== Chlorocebus sabaeus PPP1R12A (Protein phosphatase 1 regulatory subunit) ==

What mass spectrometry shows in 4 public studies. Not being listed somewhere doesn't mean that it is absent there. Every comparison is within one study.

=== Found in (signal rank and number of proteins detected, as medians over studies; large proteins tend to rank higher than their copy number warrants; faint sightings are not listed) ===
• Vero E6 cells (Chlorocebus sabaeus with Severe acute respiratory syndrome coronavirus 2)  #220 of 4400 (3 studies, 220 to 990)
• Vero E6 cells  #320 of 5100 (2 studies, 240 to 400)
• COS-7 cells  #1200 of 7900 (1 study)